== Proteins of mouse liver from floxed control mice in an NRF1 study (rows 1–189 of 1135) ==

Whole liver from adult C57BL/6 mice that carry floxed NRF1 alleles but no hepatocyte deletion served as controls in a study of how the stress-responsive transcription factors NRF1 and NRF2 protect the liver against cholesterol overload. Tissue was extracted in urea and thiourea and analysed by label-free mass spectrometry.

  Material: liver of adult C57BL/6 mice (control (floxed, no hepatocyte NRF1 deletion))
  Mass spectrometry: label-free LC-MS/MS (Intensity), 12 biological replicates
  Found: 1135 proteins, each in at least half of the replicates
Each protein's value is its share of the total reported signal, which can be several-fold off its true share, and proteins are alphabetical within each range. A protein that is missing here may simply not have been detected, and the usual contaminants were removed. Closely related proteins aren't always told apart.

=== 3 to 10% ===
gene	name
Cps1	Carbamoyl-phosphate synthase [ammonia], mitochondrial

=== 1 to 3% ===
gene_name	protein_name
Actb/Actg1	Actin, cytoplasmic 1
Adh1	Alcohol dehydrogenase 1
Alb	Albumin
Aldh1l1	Cytosolic 10-formyltetrahydrofolate dehydrogenase
Aldob	Fructose-bisphosphate aldolase B
Ass1	Argininosuccinate synthase
Atp5f1b	ATP synthase F(1) complex catalytic subunit beta, mitochondrial
Bhmt	Betaine--homocysteine S-methyltransferase 1
Ca3	Carbonic anhydrase 3
Fabp1	Fatty acid-binding protein, liver
Glud1	Glutamate dehydrogenase 1, mitochondrial
Hba	Hemoglobin subunit alpha
Hbb-b1/Hbb-b2	Hemoglobin subunit beta-1

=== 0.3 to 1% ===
symbol	description
Acaa1b	3-ketoacyl-CoA thiolase B, peroxisomal
Acaa2	3-ketoacyl-CoA thiolase, mitochondrial
Acox1	Peroxisomal acyl-coenzyme A oxidase 1
Ahcy	Adenosylhomocysteinase
Akr1c6	Estradiol 17 beta-dehydrogenase 5
Aldh1a1	Aldehyde dehydrogenase 1A1
Aldh2	Aldehyde dehydrogenase, mitochondrial
Aldh6a1	Methylmalonate-semialdehyde/malonate-semialdehyde dehydrogenase [acylating], mitochondrial
Arg1	Arginase-1
Asl	Argininosuccinate lyase
Atp5f1a	ATP synthase F(1) complex subunit alpha, mitochondrial
Cat	Catalase
Ces1d	Carboxylesterase 1D
Ces3a	Carboxylesterase 3A
Cyb5a	Cytochrome b5
Dbi	Acyl-CoA-binding protein
Dmgdh	Dimethylglycine dehydrogenase, mitochondrial
Eef1a1	Elongation factor 1-alpha 1
Ehhadh	Peroxisomal bifunctional enzyme
Eno1	Alpha-enolase
Ephx2	Bifunctional epoxide hydrolase 2
Etfa	Electron transfer flavoprotein subunit alpha, mitochondrial
Fah	Fumarylacetoacetase
Fasn	Fatty acid synthase
Fbp1	Fructose-1,6-bisphosphatase 1
Gapdh	Glyceraldehyde-3-phosphate dehydrogenase
Glul	Glutamine synthetase
Gnmt	Glycine N-methyltransferase
Got2	Aspartate aminotransferase, mitochondrial
Gpx1	Glutathione peroxidase 1
Gsta3	Glutathione S-transferase A3
Gstm1	Glutathione S-transferase Mu 1
Gstp1/Gstp2	Glutathione S-transferase P 1
H2ac20/Hist2h2aa1	Histone H2A type 2-C
H4c1	Histone H4
Hmgcs2	Hydroxymethylglutaryl-CoA synthase, mitochondrial
Hpd	4-hydroxyphenylpyruvate dioxygenase
Hsp90ab1	Heat shock protein HSP 90-beta
Hsp90b1	Endoplasmin
Hspa5	Endoplasmic reticulum chaperone BiP
Hspa8	Heat shock cognate 71 kDa protein
Hspd1	60 kDa heat shock protein, mitochondrial
Idh1	Isocitrate dehydrogenase [NADP] cytoplasmic
Inmt	Indolethylamine N-methyltransferase
Krt18	Keratin, type I cytoskeletal 18
Krt8	Keratin, type II cytoskeletal 8
Ldha	L-lactate dehydrogenase A chain
Mat1a	S-adenosylmethionine synthase isoform type-1
Mdh1	Malate dehydrogenase, cytoplasmic
Mdh2	Malate dehydrogenase, mitochondrial
Otc	Ornithine transcarbamylase, mitochondrial
P4hb	Protein disulfide-isomerase
Pc	Pyruvate carboxylase, mitochondrial
Pdia3	Protein disulfide-isomerase A3
Pgk1	Phosphoglycerate kinase 1
Ppia	Peptidyl-prolyl cis-trans isomerase A
Prdx1	Peroxiredoxin-1
Prdx6	Peroxiredoxin-6
Pygl	Glycogen phosphorylase, liver form
Rgn	Regucalcin
Sardh	Sarcosine dehydrogenase, mitochondrial
Scp2	Sterol carrier protein 2
Selenbp2	Selenium-binding protein 2
Sod1	Superoxide dismutase [Cu-Zn]
Sord	Sorbitol dehydrogenase
Tubb4b/Tubb4a	Tubulin beta-4B chain
Uox	Uricase

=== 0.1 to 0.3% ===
symbol	protein
Aadac	Arylacetamide deacetylase
Acadl	Long-chain specific acyl-CoA dehydrogenase, mitochondrial
Acads	Short-chain specific acyl-CoA dehydrogenase, mitochondrial
Acadvl	Very long-chain specific acyl-CoA dehydrogenase, mitochondrial
Acat1	Acetyl-CoA acetyltransferase, mitochondrial
Acat2	Acetyl-CoA acetyltransferase, cytosolic
Acly	ATP-citrate synthase
Aco1	Cytoplasmic aconitate hydratase
Aco2	Aconitate hydratase, mitochondrial
Acsf2	Medium-chain acyl-CoA ligase ACSF2, mitochondrial
Acsl1	Long-chain-fatty-acid--CoA ligase 1
Acsm1	Acyl-coenzyme A synthetase ACSM1, mitochondrial
Acta1/Actc1/Actg2/…	Actin, alpha skeletal muscle
Actn4	Alpha-actinin-4
Adh5	Alcohol dehydrogenase class-3
Adk	Adenosine kinase
Akr1a1	Aldo-keto reductase family 1 member A1
Aldh4a1	Delta-1-pyrroline-5-carboxylate dehydrogenase, mitochondrial
Aldh7a1	Alpha-aminoadipic semialdehyde dehydrogenase
Aldh8a1	2-aminomuconic semialdehyde dehydrogenase
Aldh9a1	4-trimethylaminobutyraldehyde dehydrogenase
Anxa6	Annexin A6
Apoa1	Apolipoprotein A-I
Apoe	Apolipoprotein E
Atp5po	ATP synthase peripheral stalk subunit OSCP, mitochondrial
Bdh1	D-beta-hydroxybutyrate dehydrogenase, mitochondrial
Calr	Calreticulin
Ces1f	Carboxylesterase 1F
Cfl1	Cofilin-1
Cltc	Clathrin heavy chain 1
Cox4i1	Cytochrome c oxidase subunit 4 isoform 1, mitochondrial
Cox5a	Cytochrome c oxidase subunit 5A, mitochondrial
Cth	Cystathionine gamma-lyase
Cyp2d26	Cytochrome P450 2D26
Ddt	D-dopachrome decarboxylase
Decr1	2,4-dienoyl-CoA reductase [(3E)-enoyl-CoA-producing], mitochondrial
Echs1	Enoyl-CoA hydratase, mitochondrial
Eci1	Enoyl-CoA delta isomerase 1, mitochondrial
Eef2	Elongation factor 2
Eif4a1	Eukaryotic initiation factor 4A-I
Etfb	Electron transfer flavoprotein subunit beta
Fmo5	Flavin-containing monooxygenase 5
Ftcd	Formimidoyltransferase-cyclodeaminase
Gcdh	Glutaryl-CoA dehydrogenase, mitochondrial
Glyat	Glycine N-acyltransferase
Got1	Aspartate aminotransferase, cytoplasmic
Gpd1	Glycerol-3-phosphate dehydrogenase [NAD(+)], cytoplasmic
Gpt	Alanine aminotransferase 1
Gstz1	Maleylacetoacetate isomerase
Haao	3-hydroxyanthranilate 3,4-dioxygenase
Hadh	Hydroxyacyl-coenzyme A dehydrogenase, mitochondrial
Hadha	Trifunctional enzyme subunit alpha, mitochondrial
Hadhb	Trifunctional enzyme subunit beta, mitochondrial
Hgd	Homogentisate 1,2-dioxygenase
Hist1h2bp/H2bc12/H2bc4/…	Histone H2B type 1-P
Hnrnpa2b1	Heterogeneous nuclear ribonucleoproteins A2/B1
Hsd17b4	Peroxisomal multifunctional enzyme type 2
Hspa9	Stress-70 protein, mitochondrial
Khk	Ketohexokinase
Lap3	Cytosol aminopeptidase
Maob	Amine oxidase [flavin-containing] B
Mgst1	Microsomal glutathione S-transferase 1
Mtco2	Cytochrome c oxidase subunit 2
Mthfd1	C-1-tetrahydrofolate synthase, cytoplasmic
Mttp	Microsomal triglyceride transfer protein large subunit
Mup2	Major urinary protein 2
Myh9	Myosin-9
Nipsnap1	Protein NipSnap homolog 1
Nme2	Nucleoside diphosphate kinase B
Oat	Ornithine aminotransferase, mitochondrial
Pah	Phenylalanine-4-hydroxylase
Pdia4	Protein disulfide-isomerase A4
Pdia6	Protein disulfide-isomerase A6
Pdzk1	Na(+)/H(+) exchange regulatory cofactor NHE-RF3
Pebp1	Phosphatidylethanolamine-binding protein 1
Pgam1	Phosphoglycerate mutase 1
Pgm1	Phosphoglucomutase-1
Pgrmc1	Membrane-associated progesterone receptor component 1
Pklr	Pyruvate kinase PKLR
Ppa1	Inorganic pyrophosphatase
Prdx5	Peroxiredoxin-5, mitochondrial
Qdpr	Dihydropteridine reductase
Rack1	Small ribosomal subunit protein RACK1
Rdh7	Retinol dehydrogenase 7
Rida	2-iminobutanoate/2-iminopropanoate deaminase
Rplp2	Large ribosomal subunit protein P2
Rpsa	Small ribosomal subunit protein uS2
Sdha	Succinate dehydrogenase [ubiquinone] flavoprotein subunit, mitochondrial
Sec14l2	SEC14-like protein 2
Shmt1	Serine hydroxymethyltransferase, cytosolic
Slc25a13	Electrogenic aspartate/glutamate antiporter SLC25A13, mitochondrial
Slc25a5	ADP/ATP translocase 2
Suclg1	Succinate--CoA ligase [ADP/GDP-forming] subunit alpha, mitochondrial
Suclg2	Succinate--CoA ligase [GDP-forming] subunit beta, mitochondrial
Tf	Serotransferrin
Tkfc	Triokinase/FMN cyclase
Tkt	Transketolase
Tpi1	Triosephosphate isomerase
Tst	Thiosulfate sulfurtransferase
Tuba1c/Tuba8	Tubulin alpha-1C chain
Txn	Thioredoxin
Ugt2b17	UDP-glucuronosyltransferase 2B17
Uqcrc1	Cytochrome b-c1 complex subunit 1, mitochondrial
Uqcrc2	Cytochrome b-c1 complex subunit 2, mitochondrial
Uroc1	Urocanate hydratase
Vcp	Transitional endoplasmic reticulum ATPase

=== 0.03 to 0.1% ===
gene_name	protein
Abat	4-aminobutyrate aminotransferase, mitochondrial
Etfdh	Electron transfer flavoprotein-ubiquinone oxidoreductase, mitochondrial

The urea cycle enzyme carbamoyl-phosphate synthase 1 leads the list, followed by betaine-homocysteine methyltransferase, aldolase B, argininosuccinate synthase and other hepatocyte proteins of one-carbon, fructose and fatty acid metabolism. Haemoglobin chains rank high because liver holds a lot of blood. Several glutathione S-transferases and catalase also rank highly, reflecting the liver's detoxification capacity.